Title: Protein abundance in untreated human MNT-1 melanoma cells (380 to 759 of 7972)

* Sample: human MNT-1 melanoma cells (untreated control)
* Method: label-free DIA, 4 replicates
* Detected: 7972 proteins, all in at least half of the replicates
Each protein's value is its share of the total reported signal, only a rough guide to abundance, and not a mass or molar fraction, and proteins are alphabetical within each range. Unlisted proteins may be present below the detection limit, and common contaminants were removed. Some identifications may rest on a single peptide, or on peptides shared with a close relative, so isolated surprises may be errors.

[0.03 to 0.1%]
* ACAA1 3-ketoacyl-CoA thiolase, peroxisomal
* ACLY ATP-citrate synthase
* ACO2 Aconitate hydratase, mitochondrial
* ACOT7 Cytosolic acyl coenzyme A thioester hydrolase
* ACOT9 Acyl-coenzyme A thioesterase 9, mitochondrial
* ACP1 Low molecular weight phosphotyrosine protein phosphatase
* ACTN1 Alpha-actinin-1
* ACTR3 Actin-related protein 3
* AHSA1 Activator of 90 kDa heat shock protein ATPase homolog 1
* AK1 Adenylate kinase isoenzyme 1
* AKR1A1 Aldo-keto reductase family 1 member A1
* ALDH7A1 Alpha-aminoadipic semialdehyde dehydrogenase
* ANP32B Acidic leucine-rich nuclear phosphoprotein 32 family member B
* ANXA11 Annexin A11
* AP2B1 AP-2 complex subunit beta
* ARL1 ADP-ribosylation factor-like protein 1
* ARPC2 Actin-related protein 2/3 complex subunit 2
* ARPC5 Actin-related protein 2/3 complex subunit 5
* ATIC Bifunctional purine biosynthesis protein ATIC
* ATP1B3 Sodium/potassium-transporting ATPase subunit beta-3
* ATP2A2 Sarcoplasmic/endoplasmic reticulum calcium ATPase 2
* ATP5F1D ATP synthase F(1) complex subunit delta, mitochondrial
* ATP5ME ATP synthase F(0) complex subunit e, mitochondrial
* ATP5MF ATP synthase F(0) complex subunit f, mitochondrial
* ATP5PB ATP synthase peripheral stalk subunit b, mitochondrial
* ATP5PD ATP synthase peripheral stalk subunit d, mitochondrial
* ATP5PF ATP synthase peripheral stalk subunit F6, mitochondrial
* ATP6V0D1 V-type proton ATPase subunit d 1
* ATP6V1A V-type proton ATPase catalytic subunit A
* BLVRB Flavin reductase (NADPH)
* CACYBP Calcyclin-binding protein
* CAND1 Cullin-associated NEDD8-dissociated protein 1
* CAPZA1 F-actin-capping protein subunit alpha-1
* CHCHD3 MICOS complex subunit MIC19
* CLTA Clathrin light chain A
* CNDP2 Cytosolic non-specific dipeptidase
* COPA Coatomer subunit alpha
* COX6C Cytochrome c oxidase subunit 6C
* CUTA Protein CutA
* CYGB Cytoglobin
* DAD1 Dolichyl-diphosphooligosaccharide--protein glycosyltransferase subunit DAD1
* DDOST Dolichyl-diphosphooligosaccharide--protein glycosyltransferase 48 kDa subunit
* DDX3X ATP-dependent RNA helicase DDX3X
* DDX5 Probable ATP-dependent RNA helicase DDX5
* DHCR7 7-dehydrocholesterol reductase
* DLD Dihydrolipoyl dehydrogenase, mitochondrial
* DNAJA1 DnaJ homolog subfamily A member 1
* EBP 3-beta-hydroxysteroid-Delta(8),Delta(7)-isomerase
* EHD3 EH domain-containing protein 3
* EIF4A3 Eukaryotic initiation factor 4A-III
* EIF4G1 Eukaryotic translation initiation factor 4 gamma 1
* EIF6 Eukaryotic translation initiation factor 6
* EPHX1 Epoxide hydrolase 1
* ETF1 Eukaryotic peptide chain release factor subunit 1
* FH Fumarate hydratase, mitochondrial
* FLNB Filamin-B
* GANAB Neutral alpha-glucosidase AB
* GET3 ATPase GET3
* GLOD4 Glyoxalase domain-containing protein 4
* GNB1 Guanine nucleotide-binding protein G(I)/G(S)/G(T) subunit beta-1
* GOT1 Aspartate aminotransferase, cytoplasmic
* GSN Gelsolin
* HDAC1 Histone deacetylase 1
* HMGB3 High mobility group protein B3
* HNRNPD Heterogeneous nuclear ribonucleoprotein D0
* HSD17B10 3-hydroxyacyl-CoA dehydrogenase type-2
* ILF3 Interleukin enhancer-binding factor 3
* IPO7 Importin-7
* KMT2C Histone-lysine N-methyltransferase 2C
* KPNA2 Importin subunit alpha-1
* LAMP1 Lysosome-associated membrane glycoprotein 1
* LMAN2 Vesicular integral-membrane protein VIP36
* LTA4H Leukotriene A-4 hydrolase
* MAGED2 Melanoma-associated antigen D2
* MAP4 Microtubule-associated protein 4
* MAPK1 Mitogen-activated protein kinase 1
* MAPRE1 Microtubule-associated protein RP/EB family member 1
* MAT2A S-adenosylmethionine synthase isoform type-2
* MOB1B/MOB1A MOB kinase activator 1B
* MYH10 Myosin-10
* NARS1 Asparagine--tRNA ligase, cytoplasmic
* NASP Nuclear autoantigenic sperm protein
* NAXE NAD(P)H-hydrate epimerase
* NDUFA13 NADH dehydrogenase [ubiquinone] 1 alpha subcomplex subunit 13
* NDUFA4 Cytochrome c oxidase subunit NDUFA4
* NDUFS3 NADH dehydrogenase [ubiquinone] iron-sulfur protein 3, mitochondrial
* NPEPPS Puromycin-sensitive aminopeptidase
* NUDT5 ADP-sugar pyrophosphatase
* OXNAD1 Oxidoreductase NAD-binding domain-containing protein 1
* PDCD6IP Programmed cell death 6-interacting protein
* PDIA4 Protein disulfide-isomerase A4
* PEA15 Astrocytic phosphoprotein PEA-15
* PEPD Xaa-Pro dipeptidase
* PFKP ATP-dependent 6-phosphofructokinase, platelet type
* PGRMC1 Membrane-associated progesterone receptor component 1
* POLD1 DNA polymerase delta catalytic subunit
* PPA1 Inorganic pyrophosphatase
* PPP2R1A Serine/threonine-protein phosphatase 2A 65 kDa regulatory subunit A alpha isoform
* PRDX3 Thioredoxin-dependent peroxide reductase, mitochondrial
* PRDX4 Peroxiredoxin-4
* PRKDC DNA-dependent protein kinase catalytic subunit
* PRPS2 Ribose-phosphate pyrophosphokinase 2
* PSMA3 Proteasome subunit alpha type-3
* PSMA4 Proteasome subunit alpha type-4
* PSMA6 Proteasome subunit alpha type-6
* PSMB1 Proteasome subunit beta type-1
* PSMB2 Proteasome subunit beta type-2
* PSMC4 26S proteasome regulatory subunit 6B
* PSMD11 26S proteasome non-ATPase regulatory subunit 11
* PSMD8 26S proteasome non-ATPase regulatory subunit 8
* PTBP1 Polypyrimidine tract-binding protein 1
* RAB10 Ras-related protein Rab-10
* RAB8B Ras-related protein Rab-8B
* RAD23B UV excision repair protein RAD23 homolog B
* RCN1 Reticulocalbin-1
* RPL14 Large ribosomal subunit protein eL14
* RPL15 Large ribosomal subunit protein eL15
* RPL18 Large ribosomal subunit protein eL18
* RPL21 Large ribosomal subunit protein eL21
* RPL28 Large ribosomal subunit protein eL28
* RPL35 Large ribosomal subunit protein uL29
* RPN2 Dolichyl-diphosphooligosaccharide--protein glycosyltransferase subunit 2
* RPS15 Small ribosomal subunit protein uS19
* RSU1 Ras suppressor protein 1
* SACM1L Phosphatidylinositol-3-phosphatase SAC1
* SCYL1 N-terminal kinase-like protein
* SEC22B Vesicle-trafficking protein SEC22b
* SERBP1 SERPINE1 mRNA-binding protein 1
* SERPINB6 Serpin B6
* SH3BGRL Adapter SH3BGRL
* SKP1 S-phase kinase-associated protein 1
* SLC1A5 Neutral amino acid transporter B(0)
* SMS Spermine synthase
* SNRNP70 U1 small nuclear ribonucleoprotein 70 kDa
* SNRPB Small nuclear ribonucleoprotein-associated proteins B and B'
* SNRPD2 Small nuclear ribonucleoprotein Sm D2
* SNRPE Small nuclear ribonucleoprotein E
* SORD Sorbitol dehydrogenase
* SQSTM1 Sequestosome-1
* SRI Sorcin
* SRP9 Signal recognition particle 9 kDa protein
* SSB Lupus La protein
* SSR1 Translocon-associated protein subunit alpha
* STX7 Syntaxin-7
* SYPL1 Synaptophysin-like protein 1
* TBCA Tubulin-specific chaperone A
* TCP1 T-complex protein 1 subunit alpha
* TLN1 Talin-1
* TMPO Lamina-associated polypeptide 2, isoform alpha
* TOLLIP Toll-interacting protein
* TPD52L2 Tumor protein D54
* TPM4 Tropomyosin alpha-4 chain
* TSPAN10 Tetraspanin-10
* TUBA1C Tubulin alpha-1C chain
* TUBB2A Tubulin beta-2A chain
* UBE2I SUMO-conjugating enzyme UBC9
* UBQLN1 Ubiquilin-1
* UFM1 Ubiquitin-fold modifier 1
* UQCRC1 Cytochrome b-c1 complex subunit 1, mitochondrial
* UQCRC2 Cytochrome b-c1 complex subunit 2, mitochondrial
* UROD Uroporphyrinogen decarboxylase
* USP5 Ubiquitin carboxyl-terminal hydrolase 5
* VCL Vinculin
* VPS35 Vacuolar protein sorting-associated protein 35
* XPO1 Exportin-1

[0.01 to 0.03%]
* AARS1 Alanine--tRNA ligase, cytoplasmic
* ABHD16A Phosphatidylserine lipase ABHD16A
* ACADM Medium-chain specific acyl-CoA dehydrogenase, mitochondrial
* ACO1 Cytoplasmic aconitate hydratase
* ACSL1 Long-chain-fatty-acid--CoA ligase 1
* ADAR Double-stranded RNA-specific adenosine deaminase
* AGK Acylglycerol kinase, mitochondrial
* AHCYL1 S-adenosylhomocysteine hydrolase-like protein 1
* AIFM1 Apoptosis-inducing factor 1, mitochondrial
* ANP32E Acidic leucine-rich nuclear phosphoprotein 32 family member E
* ANXA6 Annexin A6
* ANXA7 Annexin A7
* APEX1 DNA repair nuclease/redox regulator APEX1
* ARL8B ADP-ribosylation factor-like protein 8B
* ARPC1B Actin-related protein 2/3 complex subunit 1B
* ARPC5L Actin-related protein 2/3 complex subunit 5-like protein
* ATP1B1 Sodium/potassium-transporting ATPase subunit beta-1
* ATP6V1B2 V-type proton ATPase subunit B, brain isoform
* ATP6V1C1 V-type proton ATPase subunit C 1
* BOLA2 BolA-like protein 2
* BSG Basigin
* BZW1 eIF5-mimic protein 2
* CALD1 Caldesmon
* CAPN1 Calpain-1 catalytic subunit
* CAPNS1 Calpain small subunit 1
* CBX3 Chromobox protein homolog 3
* CD81 CD81 antigen
* CDC37 Hsp90 co-chaperone Cdc37
* CDC42 Cell division control protein 42 homolog
* CDV3 Protein CDV3 homolog
* CHMP4B Charged multivesicular body protein 4b
* CISD1 CDGSH iron-sulfur domain-containing protein 1
* CLTB Clathrin light chain B
* CLUH Clustered mitochondria protein homolog
* CMPK1 UMP-CMP kinase
* CNPY2 Protein canopy homolog 2
* CORO1C Coronin-1C
* COX17 Cytochrome c oxidase copper chaperone
* COX6B1 Cytochrome c oxidase subunit 6B1
* COX7A2 Cytochrome c oxidase subunit 7A2, mitochondrial
* COX7C Cytochrome c oxidase subunit 7C, mitochondrial
* CPNE3 Copine-3
* CSK Tyrosine-protein kinase CSK
* CTSA Lysosomal protective protein
* CTSZ Cathepsin Z
* CYC1 Cytochrome c1, heme protein, mitochondrial
* DBN1 Drebrin
* DCTN2 Dynactin subunit 2
* DDB1 DNA damage-binding protein 1
* DHCR24 Delta(24)-sterol reductase
* DHX15 ATP-dependent RNA helicase DHX15
* DLST Dihydrolipoyllysine-residue succinyltransferase component of 2-oxoglutarate dehydrogenase complex, mitochondrial
* DNAJA2 DnaJ homolog subfamily A member 2
* DNAJB1 DnaJ homolog subfamily B member 1
* DNM1L Dynamin-1-like protein
* DUSP3 Dual specificity protein phosphatase 3
* DUT Deoxyuridine 5'-triphosphate nucleotidohydrolase, mitochondrial
* DYNC1H1 Cytoplasmic dynein 1 heavy chain 1
* DYNLRB1 Dynein light chain roadblock-type 1
* EDF1 Endothelial differentiation-related factor 1
* EIF1AX Eukaryotic translation initiation factor 1A, X-chromosomal
* EIF2S1 Eukaryotic translation initiation factor 2 subunit 1
* EIF2S2 Eukaryotic translation initiation factor 2 subunit 2
* EIF2S3 Eukaryotic translation initiation factor 2 subunit 3
* EIF3A Eukaryotic translation initiation factor 3 subunit A
* EIF3B Eukaryotic translation initiation factor 3 subunit B
* EIF3C Eukaryotic translation initiation factor 3 subunit C
* EIF3F Eukaryotic translation initiation factor 3 subunit F
* EIF3I Eukaryotic translation initiation factor 3 subunit I
* EIF3J Eukaryotic translation initiation factor 3 subunit J
* ELAVL1 ELAV-like protein 1
* ERP44 Endoplasmic reticulum resident protein 44
* ESD S-formylglutathione hydrolase
* ETFA Electron transfer flavoprotein subunit alpha, mitochondrial
* ETHE1 Persulfide dioxygenase ETHE1, mitochondrial
* FAF2 FAS-associated factor 2
* FARSB Phenylalanine--tRNA ligase beta subunit
* FBL rRNA 2'-O-methyltransferase fibrillarin
* FKBP10 Peptidyl-prolyl cis-trans isomerase FKBP10
* FKBP2 Peptidyl-prolyl cis-trans isomerase FKBP2
* FKBP3 Peptidyl-prolyl cis-trans isomerase FKBP3
* FXR1 RNA-binding protein FXR1
* GART Trifunctional purine biosynthetic protein adenosine-3
* GCN1 Stalled ribosome sensor GCN1
* GDI1 Rab GDP dissociation inhibitor alpha
* GFPT1 Glutamine--fructose-6-phosphate aminotransferase [isomerizing] 1
* GLRX3 Glutaredoxin-3
* GMPS GMP synthase [glutamine-hydrolyzing]
* GNAI2 Guanine nucleotide-binding protein G(i) subunit alpha-2
* GPR143 G-protein coupled receptor 143
* GSPT1 Eukaryotic peptide chain release factor GTP-binding subunit ERF3A
* HARS1 Histidine--tRNA ligase, cytoplasmic
* HEBP1 Heme-binding protein 1
* HK1 Hexokinase-1
* HM13 Signal peptide peptidase
* HNRNPLL Heterogeneous nuclear ribonucleoprotein L-like
* HPRT1 Hypoxanthine-guanine phosphoribosyltransferase
* HSD17B12 Very-long-chain 3-oxoacyl-CoA reductase
* IDH2 Isocitrate dehydrogenase [NADP], mitochondrial
* IDH3G Isocitrate dehydrogenase [NAD] subunit gamma, mitochondrial
* IDI1 Isopentenyl-diphosphate Delta-isomerase 1
* IMPDH2 Inosine-5'-monophosphate dehydrogenase 2
* IQGAP1 Ras GTPase-activating-like protein IQGAP1
* IRGQ Immunity-related GTPase family Q protein
* LANCL1 Glutathione S-transferase LANCL1
* LMNB1 Lamin-B1
* LRP1 Prolow-density lipoprotein receptor-related protein 1
* MARS1 Methionine--tRNA ligase, cytoplasmic
* MGST3 Glutathione S-transferase 3, mitochondrial
* MMP14 Matrix metalloproteinase-14
* MRPL12 Large ribosomal subunit protein bL12m
* MTHFD1 C-1-tetrahydrofolate synthase, cytoplasmic
* MYDGF Myeloid-derived growth factor
* NAPA Alpha-soluble NSF attachment protein
* NCSTN Nicastrin
* NDUFA5 NADH dehydrogenase [ubiquinone] 1 alpha subcomplex subunit 5
* NDUFB11 NADH dehydrogenase [ubiquinone] 1 beta subcomplex subunit 11, mitochondrial
* NME2P1 Putative nucleoside diphosphate kinase
* NOP2 28S rRNA (cytosine(4447)-C(5))-methyltransferase
* NOP58 Nucleolar protein 58
* NPC2 NPC intracellular cholesterol transporter 2
* OGA Protein O-GlcNAcase
* OLA1 Obg-like ATPase 1
* OTUB1 Ubiquitin thioesterase OTUB1
* PAFAH1B1 Platelet-activating factor acetylhydrolase IB subunit beta
* PAFAH1B3 Platelet-activating factor acetylhydrolase IB subunit alpha1
* PARP1 Poly [ADP-ribose] polymerase 1
* PDHA1 Pyruvate dehydrogenase E1 component subunit alpha, somatic form, mitochondrial
* PDHB Pyruvate dehydrogenase E1 component subunit beta, mitochondrial
* PFDN1 Prefoldin subunit 1
* PFDN2 Prefoldin subunit 2
* PFDN5 Prefoldin subunit 5
* PFKM ATP-dependent 6-phosphofructokinase, muscle type
* PLIN3 Perilipin-3
* PPIE Peptidyl-prolyl cis-trans isomerase E
* PPM1G Protein phosphatase 1G
* PPP1CA Serine/threonine-protein phosphatase PP1-alpha catalytic subunit
* PPT1 Palmitoyl-protein thioesterase 1
* PRMT1 Protein arginine N-methyltransferase 1
* PSMA5 Proteasome subunit alpha type-5
* PSMB4 Proteasome subunit beta type-4
* PSMB6 Proteasome subunit beta type-6
* PSMC1 26S proteasome regulatory subunit 4
* PSMC2 26S proteasome regulatory subunit 7
* PSMC3 26S proteasome regulatory subunit 6A
* PSMC5 26S proteasome regulatory subunit 8
* PSMC6 26S proteasome regulatory subunit 10B
* PSMD12 26S proteasome non-ATPase regulatory subunit 12
* PSMD13 26S proteasome non-ATPase regulatory subunit 13
* PSMD14 26S proteasome non-ATPase regulatory subunit 14
* PSMD2 26S proteasome non-ATPase regulatory subunit 2
* PSMD3 26S proteasome non-ATPase regulatory subunit 3
* PSMD6 26S proteasome non-ATPase regulatory subunit 6
* PSMD7 26S proteasome non-ATPase regulatory subunit 7
* PSME3 Proteasome activator complex subunit 3
* PTMA Prothymosin alpha
* PYGB Glycogen phosphorylase, brain form
* RAB14 Ras-related protein Rab-14
* RAB21 Ras-related protein Rab-21
* RAB2A Ras-related protein Rab-2A
* RAB6A Ras-related protein Rab-6A
* RAB9A Ras-related protein Rab-9A
* RALYL RNA-binding Raly-like protein
* RAP2B Ras-related protein Rap-2b
* RBM3 RNA-binding protein 3
* RBM8A RNA-binding protein 8A
* RECQL ATP-dependent DNA helicase Q1
* RPL27A Large ribosomal subunit protein uL15
* RPS23 Small ribosomal subunit protein uS12
* RSL1D1 Ribosomal L1 domain-containing protein 1
* RTN4 Reticulon-4
* RUVBL1 RuvB-like 1
* RUVBL2 RuvB-like 2
* SAMM50 Sorting and assembly machinery component 50 homolog
* SARS1 Serine--tRNA ligase, cytoplasmic
* SCARB1 Scavenger receptor class B member 1
* SCP2 Sterol carrier protein 2
* SEC61B Protein transport protein Sec61 subunit beta
* SEPTIN9 Septin-9
* SF3B1 Splicing factor 3B subunit 1
* SLC25A12 Electrogenic aspartate/glutamate antiporter SLC25A12, mitochondrial
* SLC25A13 Electrogenic aspartate/glutamate antiporter SLC25A13, mitochondrial
* SNRPA U1 small nuclear ribonucleoprotein A
* SNRPGP15/SNRPG Putative small nuclear ribonucleoprotein G-like protein 15
* SNU13 NHP2-like protein 1
* SNX12 Sorting nexin-12
* SNX3 Sorting nexin-3
* SNX9 Sorting nexin-9
* SPTAN1 Spectrin alpha chain, non-erythrocytic 1
* SPTBN1 Spectrin beta chain, non-erythrocytic 1
* SRP14 Signal recognition particle 14 kDa protein
* SRSF9 Serine/arginine-rich splicing factor 9
* STMN1 Stathmin
* STOML2 Stomatin-like protein 2, mitochondrial
* STRAP Serine-threonine kinase receptor-associated protein
* STT3B Dolichyl-diphosphooligosaccharide--protein glycosyltransferase subunit STT3B
* SYNCRIP Heterogeneous nuclear ribonucleoprotein Q
* SYNGR1 Synaptogyrin-1
* TARS1 Threonine--tRNA ligase 1, cytoplasmic
* TFG Protein TFG
* TIPRL TIP41-like protein
* TMEM33 Transmembrane protein 33
* TNPO1 Transportin-1
* TOP1 DNA topoisomerase 1
* TRMT112 Multifunctional methyltransferase subunit TRM112-like protein
* TSPAN3 Tetraspanin-3
* TXNDC5 Thioredoxin domain-containing protein 5
* TXNL1 Thioredoxin-like protein 1
* U2AF2 Splicing factor U2AF 65 kDa subunit
* UBE2D2 Ubiquitin-conjugating enzyme E2 D2
* UBE2M NEDD8-conjugating enzyme Ubc12
* UQCR10 Cytochrome b-c1 complex subunit 9
* VAMP3 Vesicle-associated membrane protein 3
* VPS29 Vacuolar protein sorting-associated protein 29
* VRK1 Serine/threonine-protein kinase VRK1